## Arabidopsis thaliana RPP7 Protein RECOGNITION OF PERONOSPORA PARASITICA 7 [Q8W3K0]

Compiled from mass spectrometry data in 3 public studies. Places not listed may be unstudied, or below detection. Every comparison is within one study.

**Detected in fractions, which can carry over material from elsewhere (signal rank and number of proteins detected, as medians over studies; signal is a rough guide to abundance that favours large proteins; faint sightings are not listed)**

leaf, soluble fraction; #130 of 790 (1 study)

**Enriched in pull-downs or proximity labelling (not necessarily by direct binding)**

YFP-RH3 pull-down vs untransformed control, Pst DC3000 hrcC- inoculated — anti-GFP pull-downs from leaves of adult Arabidopsis thaliana plants inoculated with Pseudomonas syringae pv. tomato DC3000 hrcC- — quantified only in RH3 hrcC- (n=3)
AHA-labelled click enrichment vs no-AHA control — click-enriched newly synthesized proteins from Arabidopsis thaliana seedlings — quantified only in AHA unstressed (n=4)